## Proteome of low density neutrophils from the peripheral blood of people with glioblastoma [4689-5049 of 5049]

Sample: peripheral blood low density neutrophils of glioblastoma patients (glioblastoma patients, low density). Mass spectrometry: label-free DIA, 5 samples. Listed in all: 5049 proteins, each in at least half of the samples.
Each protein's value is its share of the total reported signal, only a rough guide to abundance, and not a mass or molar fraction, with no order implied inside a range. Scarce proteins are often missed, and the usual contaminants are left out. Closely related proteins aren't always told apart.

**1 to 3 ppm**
gene_name	protein_id	name
ADAM15	Q13444	Disintegrin and metalloproteinase domain-containing protein 15
ADPRH	P54922	ADP-ribosylhydrolase ARH1
AGT	P01019	Angiotensinogen
ALG12	Q9BV10	Dol-P-Man:Man(7)GlcNAc(2)-PP-Dol alpha-1,6-mannosyltransferase
ALKBH5	Q6P6C2	RNA demethylase ALKBH5
ALOX15B	O15296	Polyunsaturated fatty acid lipoxygenase ALOX15B
AREL1	O15033	Apoptosis-resistant E3 ubiquitin protein ligase 1
CASP7	P55210	Caspase-7
CERS6	Q6ZMG9	Ceramide synthase 6
CHSY1	Q86X52	Chondroitin sulfate synthase 1
COMTD1	Q86VU5	Catechol O-methyltransferase domain-containing protein 1
CSF2RB	P32927	Cytokine receptor common subunit beta
CYB5R2	Q6BCY4	NADH-cytochrome b5 reductase 2
EDEM1	Q92611	ER degradation-enhancing alpha-mannosidase-like protein 1
EPC1	Q9H2F5	Enhancer of polycomb homolog 1
ERC1	Q8IUD2	ELKS/Rab6-interacting/CAST family member 1
GSTCD	Q8NEC7	Glutathione S-transferase C-terminal domain-containing protein
HEXIM1	O94992	Protein HEXIM1
HMG20A	Q9NP66	High mobility group protein 20A
ICA1	Q05084	Islet cell autoantigen 1
INTS15	Q96N11	Integrator complex subunit 15
JUNB	P17275	Transcription factor JunB
KDSR	Q06136	3-ketodihydrosphingosine reductase
LRWD1	Q9UFC0	Leucine-rich repeat and WD repeat-containing protein 1
MCL1	Q07820	Induced myeloid leukemia cell differentiation protein Mcl-1
MLF2	Q15773	Myeloid leukemia factor 2
MRPL24	Q96A35	Large ribosomal subunit protein uL24m
MRPS27	Q92552	Small ribosomal subunit protein mS27
MTHFR	P42898	Methylenetetrahydrofolate reductase (NADPH)
MX1	P20591	Interferon-induced GTP-binding protein Mx1
NCDN	Q9UBB6	Neurochondrin
NOCT	Q9UK39	Nocturnin
NRDE2	Q9H7Z3	Nuclear exosome regulator NRDE2
NUB1	Q9Y5A7	NEDD8 ultimate buster 1
P2RY8	Q86VZ1	S-geranylgeranyl-glutathione receptor P2RY8
PF4	P02776	Platelet factor 4
PNPT1	Q8TCS8	Polyribonucleotide nucleotidyltransferase 1, mitochondrial
POC5	Q8NA72	Centrosomal protein POC5
PSMG1	O95456	Proteasome assembly chaperone 1
RAB3IP	Q96QF0	Rab-3A-interacting protein
RFX5	P48382	DNA-binding protein RFX5
RIPOR1	Q6ZS17	Rho family-interacting cell polarization regulator 1
RNF146	Q9NTX7	E3 ubiquitin-protein ligase RNF146
RUBCN	Q92622	Run domain Beclin-1-interacting and cysteine-rich domain-containing protein
SCO1	O75880	Protein SCO1 homolog, mitochondrial
SETX	Q7Z333	Probable helicase senataxin
SLC25A18/SLC25A22	Q9H1K4	Mitochondrial glutamate carrier 2
SNRK	Q9NRH2	SNF-related serine/threonine-protein kinase
SUCNR1	Q9BXA5	Succinate receptor 1
TMEM102	Q8N9M5	Transmembrane protein 102
TMEM147	Q9BVK8	BOS complex subunit TMEM147
TMEM87A	Q8NBN3	Transmembrane protein 87A
TP53BP1	Q12888	TP53-binding protein 1
USE1	Q9NZ43	Vesicle transport protein USE1
WRAP53	Q9BUR4	Telomerase Cajal body protein 1
ZMAT2	Q96NC0	Zinc finger matrin-type protein 2
ZNF330	Q9Y3S2	Zinc finger protein 330
ZNF652	Q9Y2D9	Zinc finger protein 652

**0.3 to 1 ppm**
gene_name	protein_id	protein
ACTR8	Q9H981	Actin-related protein 8
ACY1	Q03154	Aminoacylase-1
AFAP1	Q8N556	Actin filament-associated protein 1
AFMID	Q63HM1	Kynurenine formamidase
AIDA	Q96BJ3	Axin interactor, dorsalization-associated protein
AKT1S1	Q96B36	Proline-rich AKT1 substrate 1
ALCAM	Q13740	CD166 antigen
ANKRD27	Q96NW4	Ankyrin repeat domain-containing protein 27
ANKRD28	O15084	Serine/threonine-protein phosphatase 6 regulatory ankyrin repeat subunit A
AP5Z1	O43299	AP-5 complex subunit zeta-1
APOBEC3D	Q96AK3	DNA dC->dU-editing enzyme APOBEC-3D
ARHGEF17	Q96PE2	Rho guanine nucleotide exchange factor 17
ARL5A	Q9Y689	ADP-ribosylation factor-like protein 5A
ARMC6	Q6NXE6	Armadillo repeat-containing protein 6
ASXL2	Q76L83	Putative Polycomb group protein ASXL2
ATG4C	Q96DT6	Cysteine protease ATG4C
ATP11C	Q8NB49	Phospholipid-transporting ATPase IG
BCL6	P41182	B-cell lymphoma 6 protein
BRD1	O95696	Bromodomain-containing protein 1
BRD2	P25440	Bromodomain-containing protein 2
BRPF1	P55201	Peregrin
BSPRY	Q5W0U4	B box and SPRY domain-containing protein
BTAF1	O14981	TATA-binding protein-associated factor 172
C1orf43	Q9BWL3	Protein C1orf43
C9orf72	Q96LT7	Guanine nucleotide exchange factor C9orf72
CA1	P00915	Carbonic anhydrase 1
CARM1	Q86X55	Histone-arginine methyltransferase CARM1
CENPL	Q8N0S6	Centromere protein L
CEP41	Q9BYV8	Centrosomal protein of 41 kDa
CHCHD4	Q8N4Q1	Mitochondrial intermembrane space import and assembly protein 40
CHST11	Q9NPF2	Carbohydrate sulfotransferase 11
CLCC1	Q96S66	Chloride channel CLIC-like protein 1
CMBL	Q96DG6	Carboxymethylenebutenolidase homolog
CNOT11	Q9UKZ1	CCR4-NOT transcription complex subunit 11
COG8	Q96MW5	Conserved oligomeric Golgi complex subunit 8
COQ9	O75208	Ubiquinone biosynthesis protein COQ9, mitochondrial
CRELD1	Q96HD1	Protein disulfide isomerase CRELD1
CSNK1G1	Q9HCP0	Casein kinase I isoform gamma-1
CXCL8	P10145	Interleukin-8
CXCR4	P61073	C-X-C chemokine receptor type 4
DCAF8	Q5TAQ9	DDB1- and CUL4-associated factor 8
DCP2	Q8IU60	m7GpppN-mRNA hydrolase
DDX18	Q9NVP1	ATP-dependent RNA helicase DDX18
DDX50	Q9BQ39	ATP-dependent RNA helicase DDX50
DEF8	Q6ZN54	Differentially expressed in FDCP 8 homolog
DFFA	O00273	DNA fragmentation factor subunit alpha
DGKG	P49619	Diacylglycerol kinase gamma
DHRS13	Q6UX07	Dehydrogenase/reductase SDR family member 13
DNTTIP1	Q9H147	Deoxynucleotidyltransferase terminal-interacting protein 1
DUSP12	Q9UNI6	Dual specificity protein phosphatase 12
ECI2	O75521	Enoyl-CoA delta isomerase 2
EIF4E2	O60573	Eukaryotic translation initiation factor 4E type 2
EOGT	Q5NDL2	EGF domain-specific O-linked N-acetylglucosamine transferase
ERCC5	P28715	DNA excision repair protein ERCC-5
EXOSC10	Q01780	Exosome complex component 10
FAHD2A	Q96GK7	Oxaloacetate tautomerase FAHD2A, mitochondrial
FAM111A	Q96PZ2	Serine protease FAM111A
FAM241A	Q8N8J7	Uncharacterized protein FAM241A
FBXL18	Q96ME1	F-box/LRR-repeat protein 18
FECH	P22830	Ferrochelatase, mitochondrial
FOLR3	P41439	Folate receptor gamma
GANC	Q8TET4	Neutral alpha-glucosidase C
GBP5	Q96PP8	Guanylate-binding protein 5
GDPGP1	Q6ZNW5	GDP-D-glucose phosphorylase 1
GPS2	Q13227	G protein pathway suppressor 2
GSKIP	Q9P0R6	GSK3B-interacting protein
GTF2H2/GTF2H2C	Q13888	General transcription factor IIH subunit 2
GTF2H4	Q92759	General transcription factor IIH subunit 4
GUCD1	Q96NT3	Protein GUCD1
GXYLT1	Q4G148	Glucoside xylosyltransferase 1
HAUS4	Q9H6D7	HAUS augmin-like complex subunit 4
HCAR3/HCAR2	P49019	Hydroxycarboxylic acid receptor 3
HLA-DRA	P01903	HLA class II histocompatibility antigen, DR alpha chain
HLA-DRB1	P01911	HLA class II histocompatibility antigen, DRB1 beta chain
HMBS	P08397	Porphobilinogen deaminase
HMGXB4	Q9UGU5	HMG domain-containing protein 4
HPS5	Q9UPZ3	BLOC-2 complex member HPS5
HSDL1	Q3SXM5	Inactive hydroxysteroid dehydrogenase-like protein 1
HSPB1	P04792	Heat shock protein beta-1
HUS1	O60921	Checkpoint protein HUS1
HYAL3	O43820	Hyaluronidase-3
IDH3G	P51553	Isocitrate dehydrogenase [NAD] subunit gamma, mitochondrial
IDNK	Q5T6J7	Probable gluconokinase
IGKV4-1	P06312	Immunoglobulin kappa variable 4-1
IGLV1-47	P01700	Immunoglobulin lambda variable 1-47
ING1	Q9UK53	Inhibitor of growth protein 1
INPP5A	Q14642	Inositol polyphosphate-5-phosphatase A
INPP5K	Q9BT40	Inositol polyphosphate 5-phosphatase K
JPT2	Q9H910	Jupiter microtubule associated homolog 2
KDM6B	O15054	Lysine-specific demethylase 6B
KLHL2	O95198	Kelch-like protein 2
KYAT1	Q16773	Kynurenine--oxoglutarate transaminase 1
L2HGDH	Q9H9P8	L-2-hydroxyglutarate dehydrogenase, mitochondrial
LARP4B	Q92615	La-related protein 4B
LARS2	Q15031	Leucine--tRNA ligase, mitochondrial
LRIF1	Q5T3J3	Ligand-dependent nuclear receptor-interacting factor 1
MED15	Q96RN5	Mediator of RNA polymerase II transcription subunit 15
MED22	Q15528	Mediator of RNA polymerase II transcription subunit 22
MEF2A/MEF2C	Q02078	Myocyte-specific enhancer factor 2A
MFF	Q9GZY8	Mitochondrial fission factor
MFSD9	Q8NBP5	Major facilitator superfamily domain-containing protein 9
MIEF1	Q9NQG6	Mitochondrial dynamics protein MIEF1
MLLT1	Q03111	Protein ENL
MMGT1	Q8N4V1	ER membrane protein complex subunit 5
MRPL17	Q9NRX2	Large ribosomal subunit protein bL17m
MRPL23	Q16540	Large ribosomal subunit protein uL23m
MRPL47	Q9HD33	Large ribosomal subunit protein uL29m
MRPS34	P82930	Small ribosomal subunit protein mS34
MRPS35	P82673	Small ribosomal subunit protein mS35
MRTO4	Q9UKD2	mRNA turnover protein 4 homolog
NAA20	P61599	N-alpha-acetyltransferase 20
NAPB	Q9H115	Beta-soluble NSF attachment protein
NCOA4	Q13772	Nuclear receptor coactivator 4
NDST1	P52848	Bifunctional heparan sulfate N-deacetylase/N-sulfotransferase 1
NDUFAF6	Q330K2	NADH dehydrogenase (ubiquinone) complex I, assembly factor 6
NF2	P35240	Merlin
NFKBIB	Q15653	NF-kappa-B inhibitor beta
NINJ1	Q92982	Ninjurin-1
NOSIP	Q9Y314	Nitric oxide synthase-interacting protein
NOTCH1	P46531	Neurogenic locus notch homolog protein 1
NPRL2	Q8WTW4	GATOR1 complex protein NPRL2
NR3C1	P04150	Glucocorticoid receptor
NSMCE4A	Q9NXX6	Non-structural maintenance of chromosomes element 4 homolog A
NUDCD3	Q8IVD9	NudC domain-containing protein 3
ORAI1	Q96D31	Calcium release-activated calcium channel protein 1
P3H1	Q32P28	Prolyl 3-hydroxylase 1
PAN2	Q504Q3	PAN2-PAN3 deadenylation complex catalytic subunit PAN2
PARL	Q9H300	Presenilin-associated rhomboid-like protein, mitochondrial
PCCA	P05165	Propionyl-CoA carboxylase alpha chain, mitochondrial
PCF11	O94913	Pre-mRNA cleavage complex 2 protein Pcf11
PEA15	Q15121	Astrocytic phosphoprotein PEA-15
PELI1	Q96FA3	E3 ubiquitin-protein ligase pellino homolog 1
PGAP6	Q9HCN3	Post-GPI attachment to proteins factor 6
PHAF1	Q9BSU1	Phagosome assembly factor 1
PHF10	Q8WUB8	PHD finger protein 10
PHF14	O94880	PHD finger protein 14
PIGN	O95427	GPI ethanolamine phosphate transferase 1
PIK3CA	P42336	Phosphatidylinositol 4,5-bisphosphate 3-kinase catalytic subunit alpha isoform
PLA2G4B	P0C869	Cytosolic phospholipase A2 beta
PLEKHG3	A1L390	Pleckstrin homology domain-containing family G member 3
PNPLA8	Q9NP80	Calcium-independent phospholipase A2-gamma
POU2F2/POU2F1	P09086	POU domain, class 2, transcription factor 2
PPHLN1	Q8NEY8	Periphilin-1
PRG2	P13727	Bone marrow proteoglycan
PRKAB2	O43741	5'-AMP-activated protein kinase subunit beta-2
PRNP	P04156	Major prion protein
PTGR3	Q8N4Q0	Prostaglandin reductase 3
PWP1	Q13610	Periodic tryptophan protein 1 homolog
RAB34	Q9BZG1	Ras-related protein Rab-34
RALGAPA1	Q6GYQ0	Ral GTPase-activating protein subunit alpha-1
RCN2	Q14257	Reticulocalbin-2
RFX1	P22670	MHC class II regulatory factor RFX1
RGS10	O43665	Regulator of G-protein signaling 10
RINT1	Q6NUQ1	RAD50-interacting protein 1
RNF170	Q96K19	E3 ubiquitin-protein ligase RNF170
RNF19A	Q9NV58	E3 ubiquitin-protein ligase RNF19A
RRAGD	Q9NQL2	Ras-related GTP-binding protein D
RTN4IP1	Q8WWV3	NAD(P)H oxidoreductase RTN4IP1, mitochondrial
RUNX3	Q13761	Runt-related transcription factor 3
SBNO2	Q9Y2G9	Protein strawberry notch homolog 2
SDHC	Q99643	Succinate dehydrogenase cytochrome b560 subunit, mitochondrial
SDR39U1	Q9NRG7	Epimerase family protein SDR39U1
SEPTIN1	Q8WYJ6	Septin-1
SETD1A	O15047	Histone-lysine N-methyltransferase SETD1A
SETDB1	Q15047	Histone-lysine N-methyltransferase SETDB1
SF3B5	Q9BWJ5	Splicing factor 3B subunit 5
SHTN1	A0MZ66	Shootin-1
SIDT2	Q8NBJ9	SID1 transmembrane family member 2
SLC2A1	P11166	Solute carrier family 2, facilitated glucose transporter member 1
SLC35B1	P78383	Solute carrier family 35 member B1
SLC36A4	Q6YBV0	Neutral amino acid uniporter 4
SLC39A7	Q92504	Zinc transporter SLC39A7
SLC66A2	Q8N2U9	Solute carrier family 66 member 2
SMPD2	O60906	Sphingomyelin phosphodiesterase 2
SMUG1	Q53HV7	Single-strand selective monofunctional uracil DNA glycosylase
SNX10	Q9Y5X0	Sorting nexin-10
SNX4	O95219	Sorting nexin-4
SP140L	Q9H930	Nuclear body protein SP140-like protein
SP4	Q02446	Transcription factor Sp4
SPEN	Q96T58	Msx2-interacting protein
ST6GAL1	P15907	Beta-galactoside alpha-2,6-sialyltransferase 1
STEEP1	Q9H5V9	STING ER exit protein
SYAP1	Q96A49	Synapse-associated protein 1
SZT2	Q5T011	KICSTOR complex protein SZT2
TACO1	Q9BSH4	Translational activator of cytochrome c oxidase 1
TAF5L	O75529	TAF5-like RNA polymerase II p300/CBP-associated factor-associated factor 65 kDa subunit 5L
TBCEL	Q5QJ74	Tubulin-specific chaperone cofactor E-like protein
TBPL1	P62380	TATA box-binding protein-like 1
TCF25	Q9BQ70	Ribosome quality control complex subunit TCF25
TERF1	P54274	Telomeric repeat-binding factor 1
TESK2	Q96S53	Dual specificity testis-specific protein kinase 2
TLK1	Q9UKI8	Serine/threonine-protein kinase tousled-like 1
TLR5	O60602	Toll-like receptor 5
TMEM175	Q9BSA9	Endosomal/lysosomal proton channel TMEM175
TMEM41B	Q5BJD5	Transmembrane protein 41B
TMEM50A	O95807	Transmembrane protein 50A
TMEM65	Q6PI78	Transmembrane protein 65
TMEM70	Q9BUB7	Transmembrane protein 70, mitochondrial
TMLHE	Q9NVH6	Trimethyllysine dioxygenase, mitochondrial
TMUB1	Q9BVT8	Transmembrane and ubiquitin-like domain-containing protein 1
TNFAIP3	P21580	Tumor necrosis factor alpha-induced protein 3
TNK2	Q07912	Activated CDC42 kinase 1
TOE1	Q96GM8	Target of EGR1 protein 1
TOMM40L	Q969M1	Mitochondrial import receptor subunit TOM40B
TRIM11	Q96F44	E3 ubiquitin-protein ligase TRIM11
TRIP6	Q15654	Thyroid receptor-interacting protein 6
TRMT6	Q9UJA5	tRNA (adenine(58)-N(1))-methyltransferase non-catalytic subunit TRM6
TRMT61A	Q96FX7	tRNA (adenine(58)-N(1))-methyltransferase catalytic subunit TRMT61A
TSC22D2	O75157	TSC22 domain family protein 2
TTC5	Q8N0Z6	Tetratricopeptide repeat protein 5
TUBB8	Q3ZCM7	Tubulin beta-8 chain
TUBGCP5	Q96RT8	Gamma-tubulin complex component 5
TXNDC9	O14530	Thioredoxin domain-containing protein 9
UHRF2	Q96PU4	E3 ubiquitin-protein ligase UHRF2
WDR45B	Q5MNZ6	WD repeat domain phosphoinositide-interacting protein 3
WDR59	Q6PJI9	GATOR2 complex protein WDR59
WHR1	P49842	Winged helix repair factor 1
WRAP73	Q9P2S5	WD repeat-containing protein WRAP73
YAF2	Q8IY57	YY1-associated factor 2
YIPF4	Q9BSR8	Protein YIPF4
ZBP1	Q9H171	Z-DNA-binding protein 1
ZBTB14	O43829	Zinc finger and BTB domain-containing protein 14
ZC3H13	Q5T200	Zinc finger CCCH domain-containing protein 13
ZDHHC17	Q8IUH5	Palmitoyltransferase ZDHHC17
ZFP91	Q96JP5	E3 ubiquitin-protein ligase ZFP91
ZGPAT	Q8N5A5	Zinc finger CCCH-type with G patch domain-containing protein
ZNF131	P52739	Zinc finger protein 131
ZNF512B	Q96KM6	Zinc finger protein 512B
ZNF610	Q8N9Z0	Zinc finger protein 610

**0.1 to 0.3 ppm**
symbol	accession	protein
AFDN	P55196	Afadin
AKNA	Q7Z591	Microtubule organization protein AKNA
ANKIB1	Q9P2G1	Ankyrin repeat and IBR domain-containing protein 1
ARL6IP4	Q66PJ3	ADP-ribosylation factor-like protein 6-interacting protein 4
ATP7A	Q04656	Copper-transporting ATPase 1
CASC3	O15234	Protein CASC3
CCP110	O43303	Centriolar coiled-coil protein of 110 kDa
CDK12	Q9NYV4	Cyclin-dependent kinase 12
CENPI	Q92674	Centromere protein I
CHD8	Q9HCK8	Chromodomain-helicase-DNA-binding protein 8
CTNS	O60931	Cystinosin
DFFB	O76075	DNA fragmentation factor subunit beta
DIS3L	Q8TF46	DIS3-like exonuclease 1
ERG	P11308	Transcriptional regulator ERG
ESRRA	P11474	Steroid hormone receptor ERR1
EYA3	Q99504	Protein phosphatase EYA3
GPHN	Q9NQX3	Gephyrin
GPR180	Q86V85	Integral membrane protein GPR180
GRB10	Q13322	Growth factor receptor-bound protein 10
GRK5	P34947	G protein-coupled receptor kinase 5
HEATR6	Q6AI08	HEAT repeat-containing protein 6
HECTD4	Q9Y4D8	Probable E3 ubiquitin-protein ligase HECTD4
HMCES	Q96FZ2	Abasic site processing protein HMCES
IQGAP3	Q86VI3	Ras GTPase-activating-like protein IQGAP3
KSR1	Q8IVT5	Kinase suppressor of Ras 1
LIPN	Q5VXI9	Lipase member N
MED9	Q9NWA0	Mediator of RNA polymerase II transcription subunit 9
MGRN1	O60291	E3 ubiquitin-protein ligase MGRN1
MTF1	Q14872	Metal regulatory transcription factor 1
NFKBIE	O00221	NF-kappa-B inhibitor epsilon
NOLC1	Q14978	Nucleolar and coiled-body phosphoprotein 1
NOTCH2	Q04721	Neurogenic locus notch homolog protein 2
NSRP1	Q9H0G5	Nuclear speckle splicing regulatory protein 1
NUDT15	Q9NV35	Nucleotide triphosphate diphosphatase NUDT15
PI4K2A	Q9BTU6	Phosphatidylinositol 4-kinase type 2-alpha
PLEKHA3	Q9HB20	Pleckstrin homology domain-containing family A member 3
PPP2R2D	Q66LE6	Serine/threonine-protein phosphatase 2A 55 kDa regulatory subunit B delta isoform
PSMG3	Q9BT73	Proteasome assembly chaperone 3
PTMS	P20962	Parathymosin
PVR	P15151	Poliovirus receptor
RANBP6	O60518	Ran-binding protein 6
RB1CC1	Q8TDY2	RB1-inducible coiled-coil protein 1
RDH13	Q8NBN7	Retinol dehydrogenase 13
REPIN1	Q9BWE0	DNA-binding protein REPIN1
SERPINB2	P05120	Plasminogen activator inhibitor 2
SERPIND1	P05546	Heparin cofactor 2
SLC25A17	O43808	Peroxisomal membrane protein PMP34
SLC27A4	Q6P1M0	Long-chain fatty acid transport protein 4
SMG7	Q92540	Nonsense-mediated mRNA decay factor SMG7
SUGP2	Q8IX01	SURP and G-patch domain-containing protein 2
TANGO6	Q9C0B7	Transport and Golgi organization protein 6 homolog
TBC1D23	Q9NUY8	TBC1 domain family member 23
TBC1D8B	Q0IIM8	TBC1 domain family member 8B
TGFBR2	P37173	TGF-beta receptor type-2
THAP1	Q9NVV9	THAP domain-containing protein 1
THAP12	O43422	52 kDa repressor of the inhibitor of the protein kinase
TIMM10	P62072	Mitochondrial import inner membrane translocase subunit Tim10
TLR4	O00206	Toll-like receptor 4
TMEM131L	A2VDJ0	Transmembrane protein 131-like
TNFSF13B	Q9Y275	Tumor necrosis factor ligand superfamily member 13B
ZDHHC5	Q9C0B5	Palmitoyltransferase ZDHHC5
ZNF467	Q7Z7K2	Zinc finger protein 467
ZNF592	Q92610	Zinc finger protein 592
ZNF658	Q5TYW1	Zinc finger protein 658
ZNF691	Q5VV52	Zinc finger protein 691
ZNF746	Q6NUN9	Zinc finger protein 746

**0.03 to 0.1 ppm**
symbol	accession	protein
AP1S3	Q96PC3	AP-1 complex subunit sigma-3
CCN3	P48745	CCN family member 3
CDK13	Q14004	Cyclin-dependent kinase 13
DNMT1	P26358	DNA (cytosine-5)-methyltransferase 1
ETV3	P41162	ETS translocation variant 3
GTF2E2	P29084	Transcription initiation factor IIE subunit beta
HERC1	Q15751	Probable E3 ubiquitin-protein ligase HERC1
LSM14B	Q9BX40	Protein LSM14 homolog B